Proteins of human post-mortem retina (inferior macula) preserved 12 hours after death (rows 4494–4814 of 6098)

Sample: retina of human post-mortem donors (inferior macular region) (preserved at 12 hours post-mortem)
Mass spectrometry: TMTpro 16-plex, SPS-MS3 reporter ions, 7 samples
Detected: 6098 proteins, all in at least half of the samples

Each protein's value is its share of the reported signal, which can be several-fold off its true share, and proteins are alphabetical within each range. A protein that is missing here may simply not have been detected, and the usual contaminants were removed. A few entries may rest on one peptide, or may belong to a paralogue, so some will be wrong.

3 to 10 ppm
symbol	accession	description
ABCB1	P08183	ATP-dependent translocase ABCB1
ABCC1	P33527	Multidrug resistance-associated protein 1
ABCD4	O14678	Lysosomal cobalamin transporter ABCD4
ABRAXAS2	Q15018	BRISC complex subunit Abraxas 2
ACOT8	O14734	Acyl-coenzyme A thioesterase 8
ADGRL1	O94910	Adhesion G protein-coupled receptor L1
ADGRL3	Q9HAR2	Adhesion G protein-coupled receptor L3
ADIRF	Q15847	Adipogenesis regulatory factor
ADPGK	Q9BRR6	ADP-dependent glucokinase
AFG2B	Q9BVQ7	ATPase family gene 2 protein homolog B
ALDH1A1	P00352	Aldehyde dehydrogenase 1A1
ALS2	Q96Q42	Alsin
ANAPC1	Q9H1A4	Anaphase-promoting complex subunit 1
ANKH	Q9HCJ1	Mineralization regulator ANKH
ANKRD29	Q8N6D5	Ankyrin repeat domain-containing protein 29
APOA4	P06727	Apolipoprotein A-IV
ARHGAP23	Q9P227	Rho GTPase-activating protein 23
ARHGAP44	Q17R89	Rho GTPase-activating protein 44
ARHGEF1	Q92888	Rho guanine nucleotide exchange factor 1
ARHGEF17	Q96PE2	Rho guanine nucleotide exchange factor 17
ARMCX2	Q7L311	Armadillo repeat-containing X-linked protein 2
ASH1L	Q9NR48	Histone-lysine N-methyltransferase ASH1L
ASPA	P45381	Aspartoacylase
ATAT1	Q5SQI0	Alpha-tubulin N-acetyltransferase 1
ATG5	Q9H1Y0	Autophagy protein 5
ATP11B	Q9Y2G3	Phospholipid-transporting ATPase IF
ATP9A	O75110	Probable phospholipid-transporting ATPase IIA
ATRNL1	Q5VV63	Attractin-like protein 1
BABAM1	Q9NWV8	BRISC and BRCA1-A complex member 1
BCR	P11274	Breakpoint cluster region protein
BORCS6	Q96GS4	BLOC-1-related complex subunit 6
BRAF	P15056	Serine/threonine-protein kinase B-raf
BRCC3	P46736	Lys-63-specific deubiquitinase BRCC36
BTBD2	Q9BX70	BTB/POZ domain-containing protein 2
C1QL1	O75973	C1q-related factor
C1QL3	Q5VWW1	Complement C1q-like protein 3
C4BPA	P04003	C4b-binding protein alpha chain
C9orf43	Q8TAL5	Uncharacterized protein C9orf43
CACNA1F	O60840	Voltage-dependent L-type calcium channel subunit alpha-1F
CACNA2D4	Q7Z3S7	Voltage-dependent calcium channel subunit alpha-2/delta-4
CAMKK2	Q96RR4	Calcium/calmodulin-dependent protein kinase kinase 2
CARS2	Q9HA77	Probable cysteine--tRNA ligase, mitochondrial
CBX7	O95931	Chromobox protein homolog 7
CCDC86	Q9H6F5	Coiled-coil domain-containing protein 86
CD200	P41217	OX-2 membrane glycoprotein
CDH4	P55283	Cadherin-4
CDK4	P11802	Cyclin-dependent kinase 4
CDR2	Q01850	Cerebellar degeneration-related protein 2
CDR2L	Q86X02	Cerebellar degeneration-related protein 2-like
CEPT1	Q9Y6K0	Choline/ethanolaminephosphotransferase 1
CFAP410	O43822	Cilia- and flagella-associated protein 410
CHCHD4	Q8N4Q1	Mitochondrial intermembrane space import and assembly protein 40
CHD1L	Q86WJ1	Chromodomain-helicase-DNA-binding protein 1-like
CHD2	O14647	Chromodomain-helicase-DNA-binding protein 2
CIAO3	Q9H6Q4	Cytosolic iron-sulfur assembly component 3
CLVS2	Q5SYC1	Clavesin-2
COBL	O75128	Protein cordon-bleu
COG8	Q96MW5	Conserved oligomeric Golgi complex subunit 8
COL2A1	P02458	Collagen alpha-1(II) chain
COMMD5	Q9GZQ3	COMM domain-containing protein 5
COMMD9	Q9P000	COMM domain-containing protein 9
COQ5	Q5HYK3	2-methoxy-6-polyprenyl-1,4-benzoquinol methylase, mitochondrial
CRELD2	Q6UXH1	Protein disulfide isomerase CRELD2
CRYBA1	P05813	Beta-crystallin A3
CRYBG3	Q68DQ2	Very large A-kinase anchor protein
CRYGS	P22914	Gamma-crystallin S
CSNK1G2	P78368	Casein kinase I isoform gamma-2
CTDP1	Q9Y5B0	RNA polymerase II subunit A C-terminal domain phosphatase
CTNNAL1	Q9UBT7	Alpha-catulin
CYP20A1	Q6UW02	Cytochrome P450 20A1
DCAF10	Q5QP82	DDB1- and CUL4-associated factor 10
DDX47	Q9H0S4	Probable ATP-dependent RNA helicase DDX47
DHX36	Q9H2U1	ATP-dependent DNA/RNA helicase DHX36
DKK3	Q9UBP4	Dickkopf-related protein 3
DNAAF5	Q86Y56	Dynein axonemal assembly factor 5
DNAJC30	Q96LL9	DnaJ homolog subfamily C member 30, mitochondrial
DOHH	Q9BU89	Deoxyhypusine hydroxylase
DPAGT1	Q9H3H5	UDP-N-acetylglucosamine--dolichyl-phosphate N-acetylglucosaminephosphotransferase
ECEL1	O95672	Endothelin-converting enzyme-like 1
EDC3	Q96F86	Enhancer of mRNA-decapping protein 3
EIF4E2	O60573	Eukaryotic translation initiation factor 4E type 2
EPHB6	O15197	Ephrin type-B receptor 6
EPN2	O95208	Epsin-2
ERCC6	Q03468	DNA excision repair protein ERCC-6
EXOSC3	Q9NQT5	Exosome complex component RRP40
EXOSC6	Q5RKV6	Exosome complex component MTR3
F13A1	P00488	Coagulation factor XIII A chain
FAM234A	Q9H0X4	Protein FAM234A
FAM8A1	Q9UBU6	Protein FAM8A1
FASTKD5	Q7L8L6	FAST kinase domain-containing protein 5, mitochondrial
FBXO38	Q6PIJ6	F-box only protein 38
FGF12	P61328	Fibroblast growth factor 12
FKBP10	Q96AY3	Peptidyl-prolyl cis-trans isomerase FKBP10
FLCN	Q8NFG4	Folliculin
GABRG2	P18507	Gamma-aminobutyric acid receptor subunit gamma-2
GALNS	P34059	N-acetylgalactosamine-6-sulfatase
GCFC2	P16383	Intron Large complex component GCFC2
GDAP2	Q9NXN4	Ganglioside-induced differentiation-associated protein 2
GDE1	Q9NZC3	Glycerophosphodiester phosphodiesterase 1
GGT5	P36269	Glutathione hydrolase 5 proenzyme
GIMAP4	Q9NUV9	GTPase IMAP family member 4
GLE1	Q53GS7	mRNA export factor GLE1
GM2A	P17900	Ganglioside GM2 activator
GNA12	Q03113	Guanine nucleotide-binding protein subunit alpha-12
GNPAT	O15228	Dihydroxyacetone phosphate acyltransferase
GOSR2	O14653	Golgi SNAP receptor complex member 2
GPAA1	O43292	GPI-anchor transamidase component GPAA1
GPALPP1	Q8IXQ4	GPALPP motifs-containing protein 1
GPATCH11	Q8N954	G patch domain-containing protein 11
GPR180	Q86V85	Integral membrane protein GPR180
GREB1	Q4ZG55	Protein GREB1
GTF2E2	P29084	Transcription initiation factor IIE subunit beta
GUCY2F	P51841	Retinal guanylyl cyclase 2
H6PD	O95479	GDH/6PGL endoplasmic bifunctional protein
HDHD5	Q9BXW7	Haloacid dehalogenase-like hydrolase domain-containing 5
HLA-DRB1	P01911	HLA class II histocompatibility antigen, DRB1 beta chain
IFIT1	P09914	Antiviral innate immune response effector IFIT1
IGKV3-15	P01624	Immunoglobulin kappa variable 3-15
IGLON5	A6NGN9	IgLON family member 5
INPP4B	O15327	Inositol polyphosphate 4-phosphatase type II
IP6K1	Q92551	Inositol hexakisphosphate kinase 1
IRF2BPL	Q9H1B7	Probable E3 ubiquitin-protein ligase IRF2BPL
ISCU	Q9H1K1	Iron-sulfur cluster assembly enzyme ISCU
ITGA1	P56199	Integrin alpha-1
ITGA3	P26006	Integrin alpha-3
ITPK1	Q13572	Inositol-tetrakisphosphate 1-kinase
KBTBD6	Q86V97	Kelch repeat and BTB domain-containing protein 6
KDR	P35968	Vascular endothelial growth factor receptor 2
KIAA1671	Q9BY89	Uncharacterized protein KIAA1671
KIAA2013	Q8IYS2	Uncharacterized protein KIAA2013
KLHL42	Q9P2K6	Kelch-like protein 42
KPNA5	O15131	Importin subunit alpha-6
LAMA4	Q16363	Laminin subunit alpha-4
LENG8	Q96PV6	Leukocyte receptor cluster member 8
LGALS7	P47929	Galectin-7
LPP	Q93052	Lipoma-preferred partner
LRATD2	Q96KN1	Protein LRATD2
LY6H	O94772	Lymphocyte antigen 6H
LYNX1	P0DP58	Ly-6/neurotoxin-like protein 1
LZTR1	Q8N653	Leucine-zipper-like transcriptional regulator 1
LZTS3	O60299	Leucine zipper putative tumor suppressor 3
MAD1L1	Q9Y6D9	Mitotic spindle assembly checkpoint protein MAD1
MAN2B1	O00754	Lysosomal alpha-mannosidase
MAP4K2	Q12851	Mitogen-activated protein kinase kinase kinase kinase 2
MAP9	Q49MG5	Microtubule-associated protein 9
MAPK7	Q13164	Mitogen-activated protein kinase 7
MAPKAP1	Q9BPZ7	Target of rapamycin complex 2 subunit MAPKAP1
MARK2	Q7KZI7	Serine/threonine-protein kinase MARK2
MCAT	Q8IVS2	Malonyl-CoA-acyl carrier protein transacylase, mitochondrial
MEAF6	Q9HAF1	Chromatin modification-related protein MEAF6
MED24	O75448	Mediator of RNA polymerase II transcription subunit 24
MINDY1	Q8N5J2	Ubiquitin carboxyl-terminal hydrolase MINDY-1
MINDY2	Q8NBR6	Ubiquitin carboxyl-terminal hydrolase MINDY-2
MPHOSPH8	Q99549	M-phase phosphoprotein 8
MPPED2	Q15777	Metallophosphoesterase MPPED2
MROH1	Q8NDA8	Maestro heat-like repeat-containing protein family member 1
MRPL18	Q9H0U6	Large ribosomal subunit protein uL18m
MRPL41	Q8IXM3	Large ribosomal subunit protein mL41
MRPL50	Q8N5N7	Large ribosomal subunit protein mL50
MRPL55	Q7Z7F7	Large ribosomal subunit protein mL55
MRPL58	Q14197	Large ribosomal subunit protein mL62
MRPL9	Q9BYD2	Large ribosomal subunit protein bL9m
MRPS11	P82912	Small ribosomal subunit protein uS11m
MRPS24	Q96EL2	Small ribosomal subunit protein uS3m
MRPS34	P82930	Small ribosomal subunit protein mS34
MT1F	P04733	Metallothionein-1F
MTURN	Q8N3F0	Maturin
MYL9	P24844	Myosin regulatory light polypeptide 9
MYO1E	Q12965	Unconventional myosin-Ie
N4BP1	O75113	NEDD4-binding protein 1
NFIB	O00712	Nuclear factor 1 B-type
NFXL1	Q6ZNB6	NF-X1-type zinc finger protein NFXL1
NIBAN2	Q96TA1	Protein Niban 2
NMD3	Q96D46	60S ribosomal export protein NMD3
NMNAT1	Q9HAN9	Nicotinamide/nicotinic acid mononucleotide adenylyltransferase 1
NMNAT3	Q96T66	Nicotinamide/nicotinic acid mononucleotide adenylyltransferase 3
NOP16	Q9Y3C1	Nucleolar protein 16
NOSIP	Q9Y314	Nitric oxide synthase-interacting protein
NRF1	Q16656	Nuclear respiratory factor 1
NRM	Q8IXM6	Nurim
NUP43	Q8NFH3	Nucleoporin Nup43
NUP85	Q9BW27	Nuclear pore complex protein Nup85
OAS3	Q9Y6K5	2'-5'-oligoadenylate synthase 3
OSBPL8	Q9BZF1	Oxysterol-binding protein-related protein 8
OSGEPL1	Q9H4B0	tRNA N6-adenosine threonylcarbamoyltransferase, mitochondrial
OXA1L	Q15070	Mitochondrial inner membrane protein OXA1L
P4HA1	P13674	Prolyl 4-hydroxylase subunit alpha-1
PAK3	O75914	Serine/threonine-protein kinase PAK 3
PALLD	Q8WX93	Palladin
PALMD	Q9NP74	Palmdelphin
PCDH9	Q9HC56	Protocadherin-9
PCP2	Q8IVA1	Purkinje cell protein 2 homolog
PDK2	Q15119	[Pyruvate dehydrogenase (acetyl-transferring)] kinase isozyme 2, mitochondrial
PDP1	Q9P0J1	[Pyruvate dehydrogenase [acetyl-transferring]]-phosphatase 1, mitochondrial
PELP1	Q8IZL8	Proline-, glutamic acid- and leucine-rich protein 1
PFDN1	O60925	Prefoldin subunit 1
PHKA2	P46019	Phosphorylase b kinase regulatory subunit alpha, liver isoform
PHYH	O14832	Phytanoyl-CoA dioxygenase, peroxisomal
PIGK	Q92643	GPI-anchor transamidase
PIGO	Q8TEQ8	GPI ethanolamine phosphate transferase 3, catalytic subunit
PIGX	Q8TBF5	GPI alpha-1,4-mannosyltransferase I, stabilizing subunit
PLA2G4C	Q9UP65	Cytosolic phospholipase A2 gamma
PLD3	Q8IV08	5'-3' exonuclease PLD3
PLEKHM2	Q8IWE5	Pleckstrin homology domain-containing family M member 2
PLSCR4	Q9NRQ2	Phospholipid scramblase 4
PLXNA2	O75051	Plexin-A2
PNPLA4	P41247	Patatin-like phospholipase domain-containing protein 4
POLD1	P28340	DNA polymerase delta catalytic subunit
POLR2I	P36954	DNA-directed RNA polymerase II subunit RPB9
POLRMT	O00411	DNA-directed RNA polymerase, mitochondrial
POM121C	A8CG34	Nuclear envelope pore membrane protein POM 121C
PORCN	Q9H237	Protein-serine O-palmitoleoyltransferase porcupine
PPIL2	Q13356	RING-type E3 ubiquitin-protein ligase PPIL2
PRKAA2	P54646	5'-AMP-activated protein kinase catalytic subunit alpha-2
PRMT3	O60678	Protein arginine N-methyltransferase 3
PSD	A5PKW4	PH and SEC7 domain-containing protein 1
PSMG3	Q9BT73	Proteasome assembly chaperone 3
PTAR1	Q7Z6K3	Protein prenyltransferase alpha subunit repeat-containing protein 1
PTBP3	O95758	Polypyrimidine tract-binding protein 3
PTDSS1	P48651	Phosphatidylserine synthase 1
PTDSS2	Q9BVG9	Phosphatidylserine synthase 2
PTPRS	Q13332	Receptor-type tyrosine-protein phosphatase S
PUM2	Q8TB72	Pumilio homolog 2
PUSL1	Q8N0Z8	tRNA pseudouridine synthase-like 1
PWWP4	A0A494C071	Putative PWWP domain-containing DNA repair factor 4
RAB29	O14966	Ras-related protein Rab-7L1
RAB33A	Q14088	Ras-related protein Rab-33A
RAB37	Q96AX2	Ras-related protein Rab-37
RAMACL	A0A3B3IU46	RNA guanine-N7 methyltransferase-activating subunit-like protein
RAP2A	P10114	Ras-related protein Rap-2a
RAP2B	P61225	Ras-related protein Rap-2b
RAP2C	Q9Y3L5	Ras-related protein Rap-2c
RASA2	Q15283	Ras GTPase-activating protein 2
RASGRF1	Q13972	Ras-specific guanine nucleotide-releasing factor 1
RASGRF2	O14827	Ras-specific guanine nucleotide-releasing factor 2
RBM45	Q8IUH3	RNA-binding protein 45
RBPMS	Q93062	RNA-binding protein with multiple splicing
RECK	O95980	Reversion-inducing cysteine-rich protein with Kazal motifs
RFX5	P48382	DNA-binding protein RFX5
RHBDD2	Q6NTF9	Rhomboid domain-containing protein 2
RPS6KA4	O75676	Ribosomal protein S6 kinase alpha-4
RRP1B	Q14684	Ribosomal RNA processing protein 1 homolog B
RSPRY1	Q96DX4	RING finger and SPRY domain-containing protein 1
RTBDN	Q9BSG5	Retbindin
S100A6	P06703	Protein S100-A6
SAP30BP	Q9UHR5	SAP30-binding protein
SBNO1	A3KN83	Protein strawberry notch homolog 1
SBSPON	Q8IVN8	Somatomedin-B and thrombospondin type-1 domain-containing protein
SCAF8	Q9UPN6	SR-related and CTD-associated factor 8
SCAPER	Q9BY12	S phase cyclin A-associated protein in the endoplasmic reticulum
SDF2	Q99470	Stromal cell-derived factor 2
SDHAF2	Q9NX18	Succinate dehydrogenase assembly factor 2, mitochondrial
SEPHS2	Q99611	Selenide, water dikinase 2
SFN	P31947	14-3-3 protein sigma
SH3GL3	Q99963	Endophilin-A3
SH3KBP1	Q96B97	SH3 domain-containing kinase-binding protein 1
SIX3	O95343	Homeobox protein SIX3
SLC4A5	Q9BY07	Electrogenic sodium bicarbonate cotransporter 4
SNPH	O15079	Syntaphilin
SOD3	P08294	Extracellular superoxide dismutase [Cu-Zn]
SPATS2L	Q9NUQ6	SPATS2-like protein
SPCS1	Q9Y6A9	Signal peptidase complex subunit 1
SPG21	Q9NZD8	Maspardin
SRBD1	Q8N5C6	S1 RNA-binding domain-containing protein 1
SSR4	P51571	Translocon-associated protein subunit delta
STAT2	P52630	Signal transducer and activator of transcription 2
STAT5B	P51692	Signal transducer and activator of transcription 5B
STS	P08842	Steryl-sulfatase
STX4	Q12846	Syntaxin-4
STX5	Q13190	Syntaxin-5
SUMO1	P63165	Small ubiquitin-related modifier 1
SWAP70	Q9UH65	Switch-associated protein 70
SYT7	O43581	Synaptotagmin-7
TAB3	Q8N5C8	TGF-beta-activated kinase 1 and MAP3K7-binding protein 3
TAF12	Q16514	Transcription initiation factor TFIID subunit 12
TANK	Q92844	TRAF family member-associated NF-kappa-B activator
TAPT1	Q6NXT6	Transmembrane anterior posterior transformation protein 1 homolog
TAX1BP1	Q86VP1	Tax1-binding protein 1
TBC1D13	Q9NVG8	TBC1 domain family member 13
TBX2	Q13207	T-box transcription factor TBX2
TFAP2A	P05549	Transcription factor AP-2-alpha
THG1L	Q9NWX6	Probable tRNA(His) guanylyltransferase
THOC7	Q6I9Y2	THO complex subunit 7
TLE1	Q04724	Transducin-like enhancer protein 1
TMA16	Q96EY4	Translation machinery-associated protein 16
TMEM126B	Q8IUX1	Complex I assembly factor TMEM126B, mitochondrial
TMEM165	Q9HC07	Putative divalent cation/proton antiporter TMEM165
TMEM192	Q8IY95	Transmembrane protein 192
TMEM230	Q96A57	Transmembrane protein 230
TMEM38A	Q9H6F2	Trimeric intracellular cation channel type A
TMEM63B	Q5T3F8	Mechanosensitive cation channel TMEM63B
TMTC4	Q5T4D3	Protein O-mannosyl-transferase TMTC4
TNKS1BP1	Q9C0C2	182 kDa tankyrase-1-binding protein
TOMM7	Q9P0U1	Mitochondrial import receptor subunit TOM7 homolog
TOR1A	O14656	Torsin-1A
TOR1AIP2	Q8NFQ8	Torsin-1A-interacting protein 2
TOR3A	Q9H497	Torsin-3A
TRIM26	Q12899	Tripartite motif-containing protein 26
TRIM32	Q13049	E3 ubiquitin-protein ligase TRIM32
TRIP10	Q15642	Cdc42-interacting protein 4
TRMT5	Q32P41	tRNA (guanine(37)-N(1))-methyltransferase
TRUB1	Q8WWH5	Pseudouridylate synthase TRUB1
TSC22D2	O75157	TSC22 domain family protein 2
TSPAN6	O43657	Tetraspanin-6
TTC21B	Q7Z4L5	Tetratricopeptide repeat protein 21B
TTC9C	Q8N5M4	Tetratricopeptide repeat protein 9C
TXNDC9	O14530	Thioredoxin domain-containing protein 9
UBE2B	P63146	Ubiquitin-conjugating enzyme E2 B
UEVLD	Q8IX04	Ubiquitin-conjugating enzyme E2 variant 3
UNC13A	Q9UPW8	Protein unc-13 homolog A
USP19	O94966	Ubiquitin carboxyl-terminal hydrolase 19
USP30	Q70CQ3	Ubiquitin carboxyl-terminal hydrolase 30
VPS39	Q96JC1	Vam6/Vps39-like protein
WASH3P	C4AMC7	Putative WAS protein family homolog 3
XPNPEP3	Q9NQH7	Xaa-Pro aminopeptidase 3
ZCCHC17	Q9NP64	Zinc finger CCHC domain-containing protein 17
ZFP91	Q96JP5	E3 ubiquitin-protein ligase ZFP91
ZNF451	Q9Y4E5	E3 SUMO-protein ligase ZNF451
ZNF574	Q6ZN55	Zinc finger protein 574
ZNFX1	Q9P2E3	NFX1-type zinc finger-containing protein 1
ZPR1	O75312	Zinc finger protein ZPR1